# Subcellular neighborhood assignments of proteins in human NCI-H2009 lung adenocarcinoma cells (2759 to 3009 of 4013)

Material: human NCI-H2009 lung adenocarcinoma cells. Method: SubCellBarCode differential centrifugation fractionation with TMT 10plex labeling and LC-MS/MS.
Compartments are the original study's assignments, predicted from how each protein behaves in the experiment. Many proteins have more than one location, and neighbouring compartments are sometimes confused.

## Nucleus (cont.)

| Symbol | Note |
| --- | --- |
| NEMP1 |  |
| NENF | annotated in UniProt as secreted and extracellular space |
| NES |  |
| NFATC2IP |  |
| NFIA |  |
| NFIB |  |
| NFIC |  |
| NFIL3 |  |
| NFKBIL1 |  |
| NFYA |  |
| NFYC |  |
| NGDN |  |
| NHLRC3 | annotated in UniProt as secreted |
| NHP2 |  |
| NIFK |  |
| NIP7 |  |
| NIPBL |  |
| NIPSNAP3B |  |
| NKAP |  |
| NKAPD1 |  |
| NKRF |  |
| NKTR | annotated in UniProt as cell membrane |
| NMNAT1 |  |
| NOC2L |  |
| NOC3L |  |
| NOL10 |  |
| NOL11 |  |
| NOL4L |  |
| NOL6 |  |
| NOL7 |  |
| NOL8 |  |
| NOL9 |  |
| NOLC1 |  |
| NOM1 |  |
| NONO |  |
| NOP10 |  |
| NOP16 |  |
| NOP2 |  |
| NOP53 |  |
| NOP56 |  |
| NOP58 |  |
| NOP9 |  |
| NOSIP |  |
| NOSTRIN |  |
| NOV |  |
| NOVA2 |  |
| NPM1 |  |
| NPM3 |  |
| NR1D1 |  |
| NR1D2 |  |
| NR1H2 |  |
| NR2C1 |  |
| NR2C2 |  |
| NR2F2 |  |
| NR2F6 |  |
| NRCAM | annotated in UniProt as cell membrane and cell projection |
| NRDE2 |  |
| NRF1 |  |
| NRM |  |
| NSA2 |  |
| NSD1 |  |
| NSD2 |  |
| NSD3 |  |
| NSL1 |  |
| NSMCE2 |  |
| NSMCE3 |  |
| NSMCE4A |  |
| NSRP1 |  |
| NSUN2 |  |
| NSUN5 |  |
| NT5DC3 |  |
| NTHL1 |  |
| NUCKS1 |  |
| NUDT16L1 |  |
| NUDT21 |  |
| NUFIP1 |  |
| NUFIP2 |  |
| NUMA1 |  |
| NUP160 |  |
| NUP50 |  |
| NVL |  |
| OASL |  |
| OGFOD1 |  |
| OR2T1 | annotated in UniProt as cell membrane |
| OR4K3 | annotated in UniProt as cell membrane |
| ORC1 |  |
| ORC2 |  |
| ORC3 |  |
| ORC4 |  |
| ORC5 |  |
| ORC6 |  |
| OSER1 |  |
| OSGEP |  |
| OTUD5 |  |
| OTX1 |  |
| OXCT1 | annotated in UniProt as mitochondrion |
| OXSM | annotated in UniProt as mitochondrion |
| P4HB | annotated in UniProt as endoplasmic reticulum and melanosome |
| P4HTM | annotated in UniProt as endoplasmic reticulum |
| PABPC1 |  |
| PABPC1L | annotated in UniProt as cytoplasm |
| PABPC4 | annotated in UniProt as cytoplasm |
| PAF1 |  |
| PAM16 | annotated in UniProt as mitochondrion |
| PAPD5 |  |
| PAPOLA |  |
| PAPOLG |  |
| PAPPA | annotated in UniProt as secreted |
| PARN |  |
| PARP1 |  |
| PARP2 |  |
| PATZ1 |  |
| PAX9 |  |
| PAXBP1 |  |
| PAXIP1 |  |
| PBRM1 |  |
| PBX1 |  |
| PBX2 |  |
| PBX3 |  |
| PC | annotated in UniProt as mitochondrion |
| PCF11 |  |
| PCGF1 |  |
| PCGF2 |  |
| PCGF3 |  |
| PCGF5 |  |
| PCGF6 |  |
| PCIF1 |  |
| PCK2 | annotated in UniProt as mitochondrion |
| PDCD11 |  |
| PDCD7 |  |
| PDIA3 | annotated in UniProt as endoplasmic reticulum and melanosome |
| PDIA4 | annotated in UniProt as endoplasmic reticulum and melanosome |
| PDIA5 | annotated in UniProt as endoplasmic reticulum |
| PDIA6 | annotated in UniProt as endoplasmic reticulum and cell membrane |
| PDK4 | annotated in UniProt as mitochondrion |
| PDLIM2 |  |
| PDLIM7 | annotated in UniProt as cytoplasm and cytoskeleton |
| PDS5A |  |
| PDS5B |  |
| PELP1 |  |
| PES1 |  |
| PFKFB3 |  |
| PFN4 | annotated in UniProt as cytoplasm |
| PGBD4 |  |
| PHC1 |  |
| PHC2 |  |
| PHF10 |  |
| PHF11 |  |
| PHF12 |  |
| PHF19 |  |
| PHF2 |  |
| PHF20 |  |
| PHF21A |  |
| PHF23 |  |
| PHF3 |  |
| PHF6 |  |
| PHIP |  |
| PHOX2A |  |
| PHRF1 |  |
| PIAS1 |  |
| PIAS2 |  |
| PIAS4 |  |
| PIF1 |  |
| PINX1 |  |
| PIP5K1C |  |
| PITRM1 | annotated in UniProt as mitochondrion |
| PITX2 |  |
| PKNOX1 |  |
| PLA2G12A | annotated in UniProt as secreted and cytoplasm |
| PLA2G15 | annotated in UniProt as lysosome and secreted |
| PLA2G4F | annotated in UniProt as cytoplasm and cytosol |
| PLBD1 | annotated in UniProt as lysosome |
| PLBD2 | annotated in UniProt as lysosome |
| PLOD1 | annotated in UniProt as rough endoplasmic reticulum membrane |
| PLOD2 | annotated in UniProt as rough endoplasmic reticulum membrane |
| PLRG1 |  |
| PMF1 |  |
| PML |  |
| PMS1 |  |
| PMS2 |  |
| PNISR |  |
| PNKP |  |
| PNN |  |
| PNPT1 | annotated in UniProt as cytoplasm and mitochondrion |
| PNRC1 |  |
| POFUT1 | annotated in UniProt as endoplasmic reticulum |
| POFUT2 | annotated in UniProt as endoplasmic reticulum and Golgi |
| POGK |  |
| POGLUT1 | annotated in UniProt as endoplasmic reticulum |
| POGZ |  |
| POLA1 |  |
| POLA2 |  |
| POLB |  |
| POLD1 |  |
| POLD2 |  |
| POLD3 |  |
| POLD4 |  |
| POLDIP3 |  |
| POLE |  |
| POLE2 |  |
| POLE4 |  |
| POLG | annotated in UniProt as mitochondrion |
| POLG2 | annotated in UniProt as mitochondrion |
| POLH |  |
| POLK |  |
| POLL |  |
| POLQ |  |
| POLR1B |  |
| POLR1C |  |
| POLR1E |  |
| POLR2C |  |
| POLR2I |  |
| POLR2K |  |
| POLR3A |  |
| POLR3B |  |
| POLR3C |  |
| POLR3D |  |
| POLR3E |  |
| POLR3F |  |
| POLR3GL |  |
| POLR3H |  |
| POLR3K |  |
| POM121C |  |
| POP1 |  |
| POP4 |  |
| POP5 |  |
| POP7 |  |
| POU2F1 |  |
| PPA2 | annotated in UniProt as mitochondrion |
| PPARD |  |
| PPARG |  |
| PPIB | annotated in UniProt as virion and endoplasmic reticulum |
| PPIC | annotated in UniProt as cytoplasm |
| PPIE |  |
| PPIG |  |
| PPIH |  |
| PPIL2 |  |
| PPIL4 |  |
| PPM1G | annotated in UniProt as cytoplasm and membrane |
| PPP1R10 |  |
| PPP1R18 | annotated in UniProt as cytoplasm and cytoskeleton |
| PPP1R8 |  |
| PPP4R2 |  |
| PPP4R3A |  |
| PPP4R3B |  |
| PPRC1 |  |
| PPT1 | annotated in UniProt as lysosome and secreted |
| PPWD1 |  |
| PQBP1 |  |
| PRAME |  |
| PRC1 |  |